RUN domain containing 1 (Rundc1), Rattus norvegicus

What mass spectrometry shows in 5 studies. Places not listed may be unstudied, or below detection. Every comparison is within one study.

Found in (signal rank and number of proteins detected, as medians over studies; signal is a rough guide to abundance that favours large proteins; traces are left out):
  liver [no. 1700 of 4100 (3 studies, 1500 to 3200)]
  prostate [no. 1800 of 3900 (1 study)]
  INS-1E cells [no. 5800 of 10000 (1 study)]

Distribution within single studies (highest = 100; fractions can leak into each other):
  fractions of INS-1E cells: membranes 100, whole 42, nucleus 27, cytoplasm 17

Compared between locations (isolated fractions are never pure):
  membrane fraction vs total lysate [Rattus norvegicus INS-1E cells]: 1.9× higher (n=3)